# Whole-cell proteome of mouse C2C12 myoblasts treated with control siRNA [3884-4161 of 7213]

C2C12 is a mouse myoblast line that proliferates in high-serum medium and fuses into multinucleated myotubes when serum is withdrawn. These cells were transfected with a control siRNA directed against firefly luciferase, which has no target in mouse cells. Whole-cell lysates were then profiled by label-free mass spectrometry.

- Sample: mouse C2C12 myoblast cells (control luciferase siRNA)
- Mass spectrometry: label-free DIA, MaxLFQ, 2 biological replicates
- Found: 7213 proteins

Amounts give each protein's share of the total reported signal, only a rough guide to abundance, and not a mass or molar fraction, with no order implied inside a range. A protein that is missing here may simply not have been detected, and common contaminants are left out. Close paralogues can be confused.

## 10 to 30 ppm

- Aars2
- Abcb10
- Abcd1
- Abitram
- Acad11
- Ackr3
- Acyp2
- Adam9
- Ahr
- Aldh3b1
- Angel2
- Ankrd52
- Antkmt
- Antxr1
- Ap5z1
- Apba3
- Aptx
- Arb2a
- Arhgef10
- Arhgef11
- Arl2bp
- Atp5me
- Atrn
- Axl
- Bid
- Brat1
- Brcc3
- Bud13
- Cav2
- Ccdc134
- Ccdc9
- Ccz1
- Cdk14
- Chaf1a
- Champ1
- Chd1
- Chtf18
- Cmbl
- Cmtr1
- Cnpy4
- Coil
- Commd1
- Cops8
- Cpm
- Csnk1g3
- Cspg4
- Cst3
- Ctu1
- Cwf19l1
- Dcaf1
- Dcun1d5
- Ddias
- Ddx55
- Dgcr8
- Dicer1
- Dido1
- Dnajc21
- DSCC1
- Edc3
- Egfr
- Eif2d
- Exosc9
- F11r
- Fbln1
- Fbxl18
- Fbxl8
- Fcsk
- Frmd4a
- Frs2
- Ggh
- Ggps1
- Gid4
- Gmeb2
- Gnl2
- Gosr1
- Gpsm1
- Gpx1
- Gramd4
- Gtf3c3
- Haus6
- Hax1
- Hdac4
- Hid1
- Hmmr
- Il13ra1
- Ino80
- Insr
- Ints10
- Itgb3
- Itgb7
- Ivns1abp
- Jmjd6
- Keap1
- Kif20a
- Krit1
- L2hgdh
- Lactb
- Lamb2
- Lats1
- Leo1
- Lrch2
- Lrrc20
- Lrrc41
- Lzic
- Mak16
- Man2c1
- Mapkapk2
- Marf1
- Mark3
- Max
- Mcm3ap
- Mdc1
- Mdp1
- Med1
- Mettl1
- Mettl13
- Mgat1
- Mgst3
- Micall2
- Mindy1
- Mindy3
- Mkrn2
- Mrpl12
- Mrpl55
- Mrps12
- Mrps14
- Mrtfa
- Msmo1
- Msra
- Msrb3
- Mtatp8
- Mtmr4
- Mtres1
- Naa20
- Nadk2
- Ncapd3
- Ndufv3
- Nek9
- Nelfa
- Nelfe
- Neu1
- Nf1
- Nhlrc3
- Nmnat1
- Nol11
- Nptx1
- Nsmce1
- Nt5c3a
- Nudt16l1
- Ogfod1
- Orc5
- Otud7b
- Parp2
- Parp4
- Pdpk1
- Peak1
- Pgs1
- Phkb
- Phpt1
- Pick1
- Pkp2
- Pla2g15
- Plk1
- Plpp1
- Plpp3
- Pole
- Polr2h
- Pop4
- Ppil4
- Ppt2
- Prkca
- Prkdc
- Prl2c2
- Psme2
- Pter
- Ptgs2
- Ptma
- Ptpdc1
- Ptprk
- Ptprs
- Pxk
- Ashwin (Q922M7)
- Uncharacterized protein C11orf98 homolog (Q9D937)
- Qrsl1
- Racgap1
- Rapgef2
- Rbbp6
- Rbm19
- Rbm22
- Rbm5
- Rc3h1
- Rcor1
- Retreg1
- Rgn
- Rictor
- Rigi
- Rpp38
- Rps29
- Scamp1
- Scamp2
- Sde2
- Sephs2
- Sepsecs
- Serpinb2
- Serpine2
- Setd2
- Sgta
- Sh3pxd2a
- Sipa1l1
- Six1
- Six4
- Slc25a13
- Slc33a1
- Slc44a1
- Slc5a3
- Smad4
- Smarcad1
- Smg1
- Smtn
- Snip1
- Snx33
- Sos1
- Spryd4
- Stambp
- Stk11
- Sumo1
- Syf2
- Synj2
- Tcf12
- Telo2
- Tep1
- Tfcp2
- Tia1
- Tmem120a
- Tmem192
- Tmem41b
- Tmem63b
- Tmem70
- Tpd52
- Tpmt
- Tprkb
- Tpx2
- Trappc13
- Trim59
- Trio
- Trmt112
- Trpc4ap
- Trrap
- Tspan9
- Tti2
- Txnip
- Uaca
- Ubac1
- Ube2g1
- Ube2r2
- Ubr2
- Ubr7
- Uck2
- Uhrf2
- Uimc1
- Urb1
- Use1
- Usp25
- Usp28
- Usp3
- Usp34
- Utp11
- Vbp1
- Vps41
- Vta1
- Wdfy3
- Wdr37
- Wdr4
- Wipi2
- Wwp2
- Yipf5
- Ypel5
- Znf462